# Whole-cell proteome of human HEK293T cells, wild-type and STIP1 knockout [1-257 of 5667]

Human embryonic kidney HEK293T cells, both the parental line and CRISPR/Cas9 clones lacking STIP1, were lysed whole and their proteins measured by label-free mass spectrometry. STIP1 (also called Hop) is a co-chaperone that links the Hsp70 and Hsp90 chaperones through its TPR domains and is thought to help hand client proteins from one to the other. Contrary to the view that it is needed for efficient folding, this study found that cells lacking STIP1 have lower proteasome activity yet are better at preventing protein aggregation and refolding proteins, suggesting that STIP1 shifts the balance from folding towards degradation. Pooling both genotypes gives a general picture of what these cultured cells contain.

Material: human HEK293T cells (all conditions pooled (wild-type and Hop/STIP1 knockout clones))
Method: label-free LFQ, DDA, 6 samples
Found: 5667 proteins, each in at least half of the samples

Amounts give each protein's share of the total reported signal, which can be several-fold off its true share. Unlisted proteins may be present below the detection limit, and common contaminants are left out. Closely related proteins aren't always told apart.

H2AC20/H2AC18 (Histone H2A type 2-C): 3.7%; ACTG1 (Actin, cytoplasmic 2): 2%; HSPA1B/HSPA1A (Heat shock 70 kDa protein 1B): 1.3%; HSPA8 (Heat shock cognate 71 kDa protein): 1.2%; HSPD1 (60 kDa heat shock protein, mitochondrial): 1.1%; HSP90AB1 (Heat shock protein HSP 90-beta): 1.1%; TUBB4B (Tubulin beta-4B chain): 0.98%; ENO1 (Alpha-enolase): 0.98%; NPM1 (Nucleophosmin): 0.97%; VIM (Vimentin): 0.81%; H2BC21/H2BC3/H2BC17/… (Histone H2B type 2-E): 0.8%; H4C1 (Histone H4): 0.79%; EEF1A1/EEF1A1P5 (Elongation factor 1-alpha 1): 0.77%; EEF2 (Elongation factor 2): 0.74%; HNRNPA2B1 (Heterogeneous nuclear ribonucleoproteins A2/B1): 0.71%; TUBA1B (Tubulin alpha-1B chain): 0.7%; HNRNPA1 (Heterogeneous nuclear ribonucleoprotein A1): 0.69%; TPI1 (Triosephosphate isomerase): 0.66%; H1-4 (Histone H1.4): 0.64%; GAPDH (Glyceraldehyde-3-phosphate dehydrogenase): 0.61%; CKB (Creatine kinase B-type): 0.61%; HNRNPK (Heterogeneous nuclear ribonucleoprotein K): 0.61%; HSP90AA1 (Heat shock protein HSP 90-alpha): 0.5%; HNRNPU (Heterogeneous nuclear ribonucleoprotein U): 0.48%; MDH2 (Malate dehydrogenase, mitochondrial): 0.47%; ATP5F1B (ATP synthase F(1) complex subunit beta, mitochondrial): 0.46%; PARP1 (Poly [ADP-ribose] polymerase 1): 0.46%.
ALDOA (Fructose-bisphosphate aldolase A): 0.44%; PKM (Pyruvate kinase PKM): 0.43%; HSPA9 (Stress-70 protein, mitochondrial): 0.43%; NCL (Nucleolin): 0.41%; HNRNPM (Heterogeneous nuclear ribonucleoprotein M): 0.4%; PPIA (Peptidyl-prolyl cis-trans isomerase A): 0.39%; HNRNPH1 (Heterogeneous nuclear ribonucleoprotein H): 0.34%; MATR3 (Matrin-3): 0.34%; HSPA5 (Endoplasmic reticulum chaperone BiP): 0.32%; HSP90B1 (Endoplasmin): 0.32%; ATP5F1A (ATP synthase F(1) complex subunit alpha, mitochondrial): 0.32%; CCT2 (T-complex protein 1 subunit beta): 0.31%; PRDX1 (Peroxiredoxin-1): 0.31%; FASN (Fatty acid synthase): 0.31%; UBA1 (Ubiquitin-like modifier-activating enzyme 1): 0.3%; DHX9 (ATP-dependent RNA helicase A): 0.29%; LDHA (L-lactate dehydrogenase A chain): 0.28%; LDHB (L-lactate dehydrogenase B chain): 0.27%; HNRNPL (Heterogeneous nuclear ribonucleoprotein L): 0.27%; PTBP1 (Polypyrimidine tract-binding protein 1): 0.27%; PRKDC (DNA-dependent protein kinase catalytic subunit): 0.27%; PGK1 (Phosphoglycerate kinase 1): 0.27%; HNRNPC (Heterogeneous nuclear ribonucleoprotein C): 0.26%; RPL4 (Large ribosomal subunit protein uL4): 0.25%; CCT5 (T-complex protein 1 subunit epsilon): 0.25%; ILF3 (Interleukin enhancer-binding factor 3): 0.24%; PHGDH (D-3-phosphoglycerate dehydrogenase): 0.24%.
LRPPRC (Leucine-rich PPR motif-containing protein, mitochondrial): 0.23%; DDX5 (Probable ATP-dependent RNA helicase DDX5): 0.23%; CLTC (Clathrin heavy chain 1): 0.23%; SFPQ (Splicing factor, proline- and glutamine-rich): 0.23%; DDX21 (Nucleolar RNA helicase 2): 0.23%; CCT3 (T-complex protein 1 subunit gamma): 0.23%; SPTAN1 (Spectrin alpha chain, non-erythrocytic 1): 0.22%; VCP (Transitional endoplasmic reticulum ATPase): 0.22%; MYH9 (Myosin-9): 0.22%; TUFM (Elongation factor Tu, mitochondrial): 0.21%; HNRNPA3 (Heterogeneous nuclear ribonucleoprotein A3): 0.21%; HSPA4 (Heat shock 70 kDa protein 4): 0.21%; LMNB1 (Lamin-B1): 0.2%; KPNB1 (Importin subunit beta-1): 0.2%; CCT8 (T-complex protein 1 subunit theta): 0.2%; RPLP1 (Large ribosomal subunit protein P1): 0.2%; EPRS1 (Bifunctional glutamate/proline--tRNA ligase): 0.2%; PDIA3 (Protein disulfide-isomerase A3): 0.19%; FLNA (Filamin-A): 0.19%; DYNC1H1 (Cytoplasmic dynein 1 heavy chain 1): 0.19%; RPS3A (Small ribosomal subunit protein eS1): 0.19%; H3C1/H3-4 (Histone H3.1): 0.19%; ACTN4 (Alpha-actinin-4): 0.19%; RPS12 (Small ribosomal subunit protein eS12): 0.18%; YWHAE (14-3-3 protein epsilon): 0.18%; CCT4 (T-complex protein 1 subunit delta): 0.18%; XRCC6 (X-ray repair cross-complementing protein 6): 0.18%.
NONO (Non-POU domain-containing octamer-binding protein): 0.17%; CCT6A (T-complex protein 1 subunit zeta): 0.17%; PCBP1 (Poly(rC)-binding protein 1): 0.17%; HNRNPD (Heterogeneous nuclear ribonucleoprotein D0): 0.17%; MTHFD1 (C-1-tetrahydrofolate synthase, cytoplasmic): 0.17%; RPSA (Small ribosomal subunit protein uS2): 0.16%; RPLP2 (Large ribosomal subunit protein P2): 0.16%; ATP1A1 (Sodium/potassium-transporting ATPase subunit alpha-1): 0.16%; XRCC5 (X-ray repair cross-complementing protein 5): 0.16%; NME2 (Nucleoside diphosphate kinase B): 0.16%; PHB1 (Prohibitin 1): 0.16%; TLN1 (Talin-1): 0.16%; SPTBN1 (Spectrin beta chain, non-erythrocytic 1): 0.16%; TPR (Nucleoprotein TPR): 0.16%; EIF5A/EIF5AL1 (Eukaryotic translation initiation factor 5A-1): 0.16%; SLC25A5 (ADP/ATP translocase 2): 0.15%; TCP1 (T-complex protein 1 subunit alpha): 0.15%; RPL6 (Large ribosomal subunit protein eL6): 0.15%; YWHAZ (14-3-3 protein zeta/delta): 0.15%; EEF1G (Elongation factor 1-gamma): 0.15%; PFN1 (Profilin-1): 0.15%; LRRC59 (Leucine-rich repeat-containing protein 59): 0.15%; CCT7 (T-complex protein 1 subunit eta): 0.15%; P4HB (Protein disulfide-isomerase): 0.15%; CALM3/CALM2/CALM1 (Calmodulin-3): 0.15%; RPLP0/RPLP0P6 (Large ribosomal subunit protein uL10): 0.15%; KHSRP (Far upstream element-binding protein 2): 0.15%.
EIF4A1 (Eukaryotic initiation factor 4A-I): 0.14%; FLNB (Filamin-B): 0.14%; RPS27A (Ubiquitin-ribosomal protein eS31 fusion protein): 0.14%; TKT (Transketolase): 0.14%; CFL1 (Cofilin-1): 0.14%; GSTP1 (Glutathione S-transferase P): 0.14%; TRIM28 (Transcription intermediary factor 1-beta): 0.14%; RBMX (RNA-binding motif protein, X chromosome): 0.14%; DDX17 (Probable ATP-dependent RNA helicase DDX17): 0.14%; DDX39B (Spliceosome RNA helicase DDX39B): 0.13%; TUBB (Tubulin beta chain): 0.13%; RPL7 (Large ribosomal subunit protein uL30): 0.13%; ACAT1 (Acetyl-CoA acetyltransferase, mitochondrial): 0.13%; RPS17 (Small ribosomal subunit protein eS17): 0.13%; NASP (Nuclear autoantigenic sperm protein): 0.13%; H2BC4/H2BC14/H2BC15/… (Histone H2B type 1-C/E/F/G/I): 0.13%; GPI (Glucose-6-phosphate isomerase): 0.13%; PDIA4 (Protein disulfide-isomerase A4): 0.13%; PAICS (Bifunctional phosphoribosylaminoimidazole carboxylase/phosphoribosylaminoimidazole succinocarboxamide synthetase): 0.13%; PGAM1 (Phosphoglycerate mutase 1): 0.13%; HMGB1/HMGB1P1 (High mobility group protein B1): 0.13%; IMPDH2 (Inosine-5'-monophosphate dehydrogenase 2): 0.13%; VDAC1 (Non-selective voltage-gated ion channel VDAC1): 0.13%; PLS3 (Plastin-3): 0.13%; PARK7 (Parkinson disease protein 7): 0.13%; PABPC1 (Polyadenylate-binding protein 1): 0.12%; CALR (Calreticulin): 0.12%.
RPS5 (Small ribosomal subunit protein uS7): 0.12%; PRDX3 (Thioredoxin-dependent peroxide reductase, mitochondrial): 0.12%; RPS4X (Small ribosomal subunit protein eS4, X isoform): 0.12%; IMMT (MICOS complex subunit MIC60): 0.12%; CANX (Calnexin): 0.12%; PRDX6 (Peroxiredoxin-6): 0.12%; MYH10 (Myosin-10): 0.12%; HNRNPR (Heterogeneous nuclear ribonucleoprotein R): 0.12%; STIP1 (Stress-induced-phosphoprotein 1): 0.12%; PA2G4 (Proliferation-associated protein 2G4): 0.12%; ACLY (ATP-citrate synthase): 0.12%; IPO5 (Importin-5): 0.12%; PDIA6 (Protein disulfide-isomerase A6): 0.12%; ILF2 (Interleukin enhancer-binding factor 2): 0.12%; RACK1 (Small ribosomal subunit protein RACK1): 0.12%; FUS (RNA-binding protein FUS): 0.12%; RPL5 (Large ribosomal subunit protein uL18): 0.11%; IGF2BP1 (Insulin-like growth factor 2 mRNA-binding protein 1): 0.11%; PRPF8 (Pre-mRNA-processing-splicing factor 8): 0.11%; RPL3 (Large ribosomal subunit protein uL3): 0.11%; RPL12 (Large ribosomal subunit protein uL11): 0.11%; C1QBP (Complement component 1 Q subcomponent-binding protein, mitochondrial): 0.11%; PCBP2 (Poly(rC)-binding protein 2): 0.11%; PRDX2 (Peroxiredoxin-2): 0.11%; EEF1D (Elongation factor 1-delta): 0.11%; NUMA1 (Nuclear mitotic apparatus protein 1): 0.11%; RPS8 (Small ribosomal subunit protein eS8): 0.11%.
ACO2 (Aconitate hydratase, mitochondrial): 0.11%; HSPE1 (10 kDa heat shock protein, mitochondrial): 0.11%; SF3B1 (Splicing factor 3B subunit 1): 0.11%; SHMT2 (Serine hydroxymethyltransferase, mitochondrial): 0.1%; MYBBP1A (Myb-binding protein 1A): 0.1%; TRAP1 (Heat shock protein 75 kDa, mitochondrial): 0.1%; GANAB (Neutral alpha-glucosidase AB): 0.1%; GOT2 (Aspartate aminotransferase, mitochondrial): 0.1%; EIF4G1 (Eukaryotic translation initiation factor 4 gamma 1): 0.1%; SNRNP200 (U5 small nuclear ribonucleoprotein 200 kDa helicase): 0.1%; GART (Trifunctional purine biosynthetic protein adenosine-3): 0.1%; PRPF19 (Pre-mRNA-processing factor 19): 0.1%; RPL10A (Large ribosomal subunit protein uL1): 0.1%; ATIC (Bifunctional purine biosynthesis protein ATIC): 0.1%; MCM4 (DNA replication licensing factor MCM4): 0.1%; CKAP4 (Cytoskeleton-associated protein 4): 0.099%; RANBP1 (Ran-specific GTPase-activating protein): 0.098%; SND1 (Staphylococcal nuclease domain-containing protein 1): 0.098%; PPP2R1A (Serine/threonine-protein phosphatase 2A 65 kDa regulatory subunit A alpha isoform): 0.098%; RPS3 (Small ribosomal subunit protein uS3): 0.097%; RANGAP1 (Ran GTPase-activating protein 1): 0.097%; HSPH1 (Heat shock protein 105 kDa): 0.097%; RPL18 (Large ribosomal subunit protein eL18): 0.097%; TMPO (Lamina-associated polypeptide 2, isoform alpha): 0.097%; RPS2 (Small ribosomal subunit protein uS5): 0.096%; KPNA2 (Importin subunit alpha-1): 0.095%; RCC1 (Regulator of chromosome condensation): 0.095%.
RPL15 (Large ribosomal subunit protein eL15): 0.095%; PPIB (Peptidyl-prolyl cis-trans isomerase B): 0.095%; SERBP1 (SERPINE1 mRNA-binding protein 1): 0.095%; IARS1 (Isoleucine--tRNA ligase, cytoplasmic): 0.094%; TUBB8 (Tubulin beta-8 chain): 0.094%; UQCRC1 (Cytochrome b-c1 complex subunit 1, mitochondrial): 0.094%; LARS1 (Leucine--tRNA ligase, cytoplasmic): 0.092%; UQCRC2 (Cytochrome b-c1 complex subunit 2, mitochondrial): 0.092%; SF3B2 (Splicing factor 3B subunit 2): 0.092%; UCHL1 (Ubiquitin carboxyl-terminal hydrolase isozyme L1): 0.091%; PRDX4 (Peroxiredoxin-4): 0.091%; RBBP7 (Histone-binding protein RBBP7): 0.091%; CSE1L (Exportin-2): 0.091%; KHDRBS1 (KH domain-containing, RNA-binding, signal transduction-associated protein 1): 0.091%; ALYREF (THO complex subunit 4): 0.09%; RPL17 (Large ribosomal subunit protein uL22): 0.09%; STOML2 (Stomatin-like protein 2, mitochondrial): 0.09%; PCNA (Proliferating cell nuclear antigen): 0.09%; YWHAB (14-3-3 protein beta/alpha): 0.089%; MACROH2A1 (Core histone macro-H2A.1): 0.089%; EIF3A (Eukaryotic translation initiation factor 3 subunit A): 0.088%; HADHA (Trifunctional enzyme subunit alpha, mitochondrial): 0.088%; EEF1B2 (Elongation factor 1-beta): 0.087%; TOP2A (DNA topoisomerase 2-alpha): 0.087%; ACTC1/ACTA1 (Actin, alpha cardiac muscle 1): 0.087%; SSB (Lupus La protein): 0.087%; RAN (GTP-binding nuclear protein Ran): 0.087%.
VDAC2 (Non-selective voltage-gated ion channel VDAC2): 0.086%; ALDH18A1 (Delta-1-pyrroline-5-carboxylate synthase): 0.086%; AK2 (Adenylate kinase 2, mitochondrial): 0.086%; G3BP1 (Ras GTPase-activating protein-binding protein 1): 0.086%; TUBB2B (Tubulin beta-2B chain): 0.086%; SYNCRIP (Heterogeneous nuclear ribonucleoprotein Q): 0.085%; MCM3 (DNA replication licensing factor MCM3): 0.085%; ETFA (Electron transfer flavoprotein subunit alpha, mitochondrial): 0.085%; GDI2 (Rab GDP dissociation inhibitor beta): 0.085%; EFTUD2 (116 kDa U5 small nuclear ribonucleoprotein component): 0.085%; YARS1 (Tyrosine--tRNA ligase, cytoplasmic): 0.085%; U2AF2 (Splicing factor U2AF 65 kDa subunit): 0.085%; SRSF1 (Serine/arginine-rich splicing factor 1): 0.084%; RPS11 (Small ribosomal subunit protein uS17): 0.084%; SF3A1 (Splicing factor 3A subunit 1): 0.084%; HSPA6 (Heat shock 70 kDa protein 6): 0.084%; MIF (Macrophage migration inhibitory factor): 0.084%; RPS15 (Small ribosomal subunit protein uS19): 0.083%; HSD17B10 (3-hydroxyacyl-CoA dehydrogenase type-2): 0.083%; RPL23A (Large ribosomal subunit protein uL23): 0.083%; EIF4A3 (Eukaryotic initiation factor 4A-III): 0.082%; AMOT (Angiomotin): 0.082%; RANBP2 (E3 SUMO-protein ligase RanBP2): 0.082%; RPS7 (Small ribosomal subunit protein eS7): 0.082%; AARS1 (Alanine--tRNA ligase, cytoplasmic): 0.082%; NOP56 (Nucleolar protein 56): 0.082%; TPM3 (Tropomyosin 3): 0.082%.
GLO1 (Lactoylglutathione lyase): 0.082%; RARS1 (Arginine--tRNA ligase, cytoplasmic): 0.082%; SSRP1 (FACT complex subunit SSRP1): 0.081%; ST13/ST13P5/ST13P4 (Hsc70-interacting protein): 0.081%; RUVBL1 (RuvB-like 1): 0.081%; NAP1L1 (Nucleosome assembly protein 1-like 1): 0.081%; TAGLN2 (Transgelin-2): 0.081%; RPS19 (Small ribosomal subunit protein eS19): 0.08%; APEX1 (DNA repair nuclease/redox regulator APEX1): 0.08%; PPA1 (Inorganic pyrophosphatase): 0.08%; GTF2I (General transcription factor II-I): 0.08%; RSL1D1 (Ribosomal L1 domain-containing protein 1): 0.08%; RBM14 (RNA-binding protein 14): 0.079%; SRSF3 (Serine/arginine-rich splicing factor 3): 0.079%.

The most abundant proteins are typical of fast-growing cultured cells: core histones, cytoplasmic actin and tubulins, glycolytic enzymes, translation elongation factors and several hnRNPs. The cytosolic chaperones Hsp70 (HSPA1A/B), Hsc70 (HSPA8) and Hsp90 are among the top entries, along with mitochondrial HSPD1.